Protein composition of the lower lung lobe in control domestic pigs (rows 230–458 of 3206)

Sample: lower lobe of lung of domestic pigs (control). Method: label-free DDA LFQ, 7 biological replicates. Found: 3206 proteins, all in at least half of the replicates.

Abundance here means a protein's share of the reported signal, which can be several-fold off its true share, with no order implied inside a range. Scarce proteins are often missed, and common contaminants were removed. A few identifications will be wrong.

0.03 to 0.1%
* ACLY (ATP-citrate synthase isoform X1)
* ACTR2 (actin-related protein 2)
* AGRN (agrin isoform X1)
* AHCY (Adenosylhomocysteinase)
* AKAP12 (A-kinase anchor protein 12)
* AKR1A1 (Aldo-keto reductase family 1 member A1)
* AKR1B1 (Aldo-keto reductase family 1 member B1)
* AKR1C4 (aldo-keto reductase family 1, member C-like 1)
* ALDH9A1 (4-trimethylaminobutyraldehyde dehydrogenase isoform X1)
* ANXA4 (Annexin A4)
* AP2B1 (AP-2 complex subunit beta isoform X2)
* ARPC1B (actin-related protein 2/3 complex subunit 1B isoform X1)
* ARPC4 (actin-related protein 2/3 complex subunit 4 isoform X2)
* BCAM (basal cell adhesion molecule isoform X1)
* BCAP31 (B-cell receptor-associated protein 31 isoform X2)
* BGN (biglycan isoform X2)
* BLVRB (flavin reductase (NADPH))
* C4A (complement C4-A precursor)
* CA1 (carbonic anhydrase 1)
* CAND1 (cullin-associated NEDD8-dissociated protein 1)
* CANX (calnexin isoform X1)
* CAPN1 (Calpain-1 catalytic subunit)
* CAPZA1 (F-actin-capping protein subunit alpha-1)
* CCT2 (T-complex protein 1 subunit beta)
* CCT3 (T-complex protein 1 subunit gamma)
* CCT4 (T-complex protein 1 subunit delta)
* CCT5 (T-complex protein 1 subunit epsilon isoform X1)
* CCT6A (T-complex protein 1 subunit zeta)
* CCT7 (T-complex protein 1 subunit eta)
* CCT8 (T-complex protein 1 subunit theta)
* CDC42 (Cell division control protein 42 homolog)
* CFB (complement factor B precursor)
* CKAP4 (cytoskeleton-associated protein 4)
* CLIC1 (chloride intracellular channel protein 1)
* CLIC4 (chloride intracellular channel protein 4)
* CLIC5 (chloride intracellular channel protein 5)
* CNDP2 (cytosolic non-specific dipeptidase isoform X1)
* CNN2 (calponin-2)
* CNN3 (calponin-3)
* COL4A1 (collagen alpha-1(IV) chain)
* COL6A6 (collagen alpha-6(VI) chain)
* COPA (coatomer subunit alpha isoform X2)
* CORO1A (coronin-1A)
* CORO1B (coronin-1B)
* COTL1 (coactosin-like protein)
* CSTB (cystatin-B)
* CTNNB1 (catenin beta-1 isoform X1)
* CTNND1 (catenin delta-1 isoform X1)
* CTSB (Cathepsin B)
* CTSD (cathepsin D precursor)
* CYB5R3 (NADH-cytochrome b5 reductase 3-like)
* DBI (Acyl-CoA-binding protein)
* DDAH2 (N(G),N(G)-dimethylarginine dimethylaminohydrolase 2)
* DDX39B (Spliceosome RNA helicase DDX39B)
* DYNLL2 (dynein light chain 2, cytoplasmic)
* ECHS1 (enoyl-CoA hydratase, mitochondrial)
* EEF1D (elongation factor 1-delta isoform X2)
* EEF1G (elongation factor 1-gamma)
* EIF5A (eukaryotic translation initiation factor 5A-1 isoform X2)
* FABP3 (Fatty acid-binding protein, heart)
* FSCN1 (fascin)
* GANAB (neutral alpha-glucosidase AB isoform X3)
* GBP1 (interferon-induced guanylate-binding protein 1 isoform X1)
* GDI1 (rab GDP dissociation inhibitor alpha isoform X2)
* GLUD1 (Glutamate dehydrogenase 1, mitochondrial)
* GNB4 (guanine nucleotide-binding protein subunit beta-4)
* GOT2 (Aspartate aminotransferase, mitochondrial)
* GPX1 (Glutathione peroxidase 1)
* H2AZ2 (histone H2A.V)
* H2BC16 (histone H2B type 1-K)
* HADH (Hydroxyacyl-coenzyme A dehydrogenase, mitochondrial)
* HADHA (Trifunctional enzyme subunit alpha, mitochondrial)
* HK1 (hexokinase-1)
* HNRNPA1 (heterogeneous nuclear ribonucleoprotein A1 isoform X2)
* HNRNPC (heterogeneous nuclear ribonucleoproteins C1/C2 isoform X4)
* HNRNPD (heterogeneous nuclear ribonucleoprotein D0 isoform X4)
* HNRNPH1 (heterogeneous nuclear ribonucleoprotein H isoform X7)
* HNRNPL (heterogeneous nuclear ribonucleoprotein L)
* HNRNPR (heterogeneous nuclear ribonucleoprotein R isoform X2)
* HRG (histidine-rich glycoprotein precursor)
* HSPA4 (heat shock 70 kDa protein 4)
* ILF3 (interleukin enhancer-binding factor 3 isoform X4)
* INMT (indolethylamine N-methyltransferase)
* ITGB1 (Integrin beta-1)
* ITGB2 (Integrin beta-2)
* KPNB1 (importin subunit beta-1)
* KRT18 (keratin, type I cytoskeletal 18)
* LAMA4 (laminin subunit alpha-4)
* LAMA5 (laminin subunit alpha-5 isoform X2)
* LASP1 (LIM and SH3 domain protein 1 isoform X1)
* LGALS3 (galectin-3 isoform X1)
* LMNB2 (lamin-B2)
* LOC100153899 (serpin A3-8)
* LOC100156470 (SEC14-like protein 3 isoform X1)
* LOC100158003 (tubulin alpha-1D chain)
* LRP1 (prolow-density lipoprotein receptor-related protein 1)
* MAOA (Amine oxidase [flavin-containing] A)
* MATR3 (matrin-3 isoform X4)
* MYL9 (Myosin regulatory light polypeptide 9)
* MYOF (myoferlin isoform X5)
* NIBAN2 (niban-like protein 1 isoform X1)
* NID2 (nidogen-2 isoform X1)
* NIT2 (omega-amidase NIT2)
* NME2 (Nucleoside diphosphate kinase B)
* NPEPPS (puromycin-sensitive aminopeptidase)
* NPM1 (nucleophosmin)
* NUMA1 (nuclear mitotic apparatus protein 1 isoform X1)
* PABPC1 (polyadenylate-binding protein 1)
* PALLD (palladin isoform X2)
* PALM2AKAP2 (A-kinase anchor protein 2 isoform X2)
* PARVA (alpha-parvin)
* PDIA6 (protein disulfide-isomerase A6 precursor)
* PDLIM7 (PDZ and LIM domain protein 7 isoform X5)
* PGM1 (phosphoglucomutase-1 isoform X2)
* PGM2 (phosphoglucomutase-2)
* PIGR (polymeric immunoglobulin receptor isoform X1)
* PLG (Plasminogen)
* PPIB (peptidyl-prolyl cis-trans isomerase B)
* PPP1CA (serine/threonine-protein phosphatase PP1-alpha catalytic subunit)
* PPP2R1A (Serine/threonine-protein phosphatase 2A 65 kDa regulatory subunit A alpha isoform)
* PRDX5 (peroxiredoxin-5, mitochondrial)
* PSAP (saposin-B-Val isoform X5)
* PSME1 (Proteasome activator complex subunit 1)
* PYGL (glycogen phosphorylase, liver form)
* RAC1 (ras-related C3 botulinum toxin substrate 1)
* RAP1B (ras-related protein Rap-1b)
* RHOC (rho-related GTP-binding protein RhoC isoform X2)
* RNH1 (Ribonuclease inhibitor)
* RPLP0 (Large ribosomal subunit protein uL10)
* RPLP2 (60S acidic ribosomal protein P2)
* RPN1 (Dolichyl-diphosphooligosaccharide--protein glycosyltransferase subunit 1)
* RPS12 (Small ribosomal subunit protein eS12)
* RPS3 (Small ribosomal subunit protein uS3)
* RRBP1 (ribosome-binding protein 1 isoform X2)
* RSU1 (ras suppressor protein 1 isoform X3)
* S100A9 (protein S100-A9)
* SEPTIN11 (septin-11 isoform X8)
* SEPTIN2 (septin-2 isoform X2)
* SEPTIN7 (septin-7 isoform X5)
* SERPINA1 (Alpha-1-antitrypsin)
* SERPINB9 (serpin B9)
* SET (protein SET isoform X2)
* SLA-1 (MHC class I antigen 1 isoform X1)
* SLA-DRB1 (MHC class II histocompatibility antigen SLA-DRB1 precursor)
* SLC25A5 (ADP/ATP translocase 2)
* SND1 (staphylococcal nuclease domain-containing protein 1)
* SOD2 (superoxide dismutase , mitochondrial)
* SQOR (sulfide:quinone oxidoreductase, mitochondrial isoform X1)
* ST13 (hsc70-interacting protein)
* STAT1 (signal transducer and activator of transcription 1 isoform X4)
* STIP1 (stress-induced-phosphoprotein 1)
* TCP1 (T-complex protein 1 subunit alpha)
* THY1 (thy-1 membrane glycoprotein isoform X1)
* TPM4 (tropomyosin alpha-4 chain isoform X1)
* TPPP3 (tubulin polymerization-promoting protein family member 3)
* TRIM25 (E3 ubiquitin/ISG15 ligase TRIM25)
* TSNAX (translin-associated protein X)
* UTRN (utrophin isoform X5)
* VAT1 (synaptic vesicle membrane protein VAT-1 homolog)
* VDAC1 (Non-selective voltage-gated ion channel VDAC1)
* VDAC2 (Non-selective voltage-gated ion channel VDAC2)
* VPS35 (vacuolar protein sorting-associated protein 35)
* VWF (von Willebrand factor isoform X1)
* YWHAH (14-3-3 protein eta)
* ZYX (zyxin)

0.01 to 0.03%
* ACE (angiotensin-converting enzyme isoform 2 precursor)
* ADIRF (adipogenesis regulatory factor)
* ANXA11 (annexin A11 isoform X2)
* APOH (beta-2-glycoprotein 1 isoform X1)
* ARPC3 (actin-related protein 2/3 complex subunit 3)
* B2M (Beta-2-microglobulin)
* C4BPA (C4b-binding protein alpha chain isoform X2)
* CA2 (carbonic anhydrase 2)
* CA4 (carbonic anhydrase 4 precursor)
* CALU (calumenin isoform X1)
* CAST (calpastatin isoform X12)
* CKB (Creatine kinase B-type)
* COMT (catechol O-methyltransferase isoform X1)
* COX5A (cytochrome c oxidase subunit 5A, mitochondrial)
* CS (Citrate synthase, mitochondrial)
* CSE1L (exportin-2)
* EHD3 (EH domain-containing protein 3)
* ESYT1 (extended synaptotagmin-1)
* FBLN1 (fibulin-1 isoform X1)
* FLII (protein flightless-1 homolog isoform X1)
* G6PD (glucose-6-phosphate 1-dehydrogenase isoform X1)
* GIMAP4 (GTPase IMAP family member 4)
* GLO1 (lactoylglutathione lyase)
* GMPS (GMP synthase isoform X3)
* GNB1 (guanine nucleotide-binding protein G(I)/G(S)/G(T) subunit beta-1)
* H1-2 (histone H1.2)
* HDGF (hepatoma-derived growth factor isoform X2)
* HINT1 (histidine triad nucleotide-binding protein 1)
* HSPA9 (stress-70 protein, mitochondrial)
* HSPE1 (10 kDa heat shock protein, mitochondrial)
* HYOU1 (hypoxia up-regulated protein 1 isoform X7)
* IDH1 (isocitrate dehydrogenase cytoplasmic isoform X2)
* Jup (Junction plakoglobin)
* KCTD12 (BTB/POZ domain-containing protein KCTD12)
* KHSRP (far upstream element-binding protein 2 isoform X2)
* LAMB1 (laminin subunit beta-1)
* LIMS1 (LIM and senescent cell antigen-like-containing domain protein 1 isoform X2)
* LMCD1 (LIM and cysteine-rich domains protein 1)
* LMO7 (LIM domain only protein 7 isoform X38)
* LOC100520329 (membrane primary amine oxidase)
* LTBP4 (latent-transforming growth factor beta-binding protein 4)
* LYN (tyrosine-protein kinase Lyn isoform X3)
* MVP (major vault protein)
* NAXD (ATP-dependent (S)-NAD(P)H-hydrate dehydratase isoform 1)
* NPC2 (NPC intracellular cholesterol transporter 2)
* OGDH (2-oxoglutarate dehydrogenase, mitochondrial isoform X3)
* OLA1 (obg-like ATPase 1)
* PA2G4 (proliferation-associated protein 2G4 isoform X1)
* PCBP2 (poly(rC)-binding protein 2 isoform X3)
* PDCD6IP (programmed cell death 6-interacting protein isoform X2)
* PFKP (ATP-dependent 6-phosphofructokinase, platelet type)
* PPL (periplakin isoform X1)
* PRKAR1A (cAMP-dependent protein kinase type I-alpha regulatory subunit)
* PRKAR2A (cAMP-dependent protein kinase type II-alpha regulatory subunit)
* RAB11B (ras-related protein Rab-11B)
* RAB1B (Ras-related protein Rab-1B)
* RPLP1 (60S acidic ribosomal protein P1)
* RPN2 (dolichyl-diphosphooligosaccharide--protein glycosyltransferase subunit 2 isoform X4)
* SDHA (Succinate dehydrogenase [ubiquinone] flavoprotein subunit, mitochondrial)
* SEPTIN9 (septin-9)
* SNX17 (sorting nexin-17)
* SPR (sepiapterin reductase)
* SYNPO2 (synaptopodin-2 isoform X1)
* TGFB1I1 (transforming growth factor beta-1-induced transcript 1 protein isoform X1)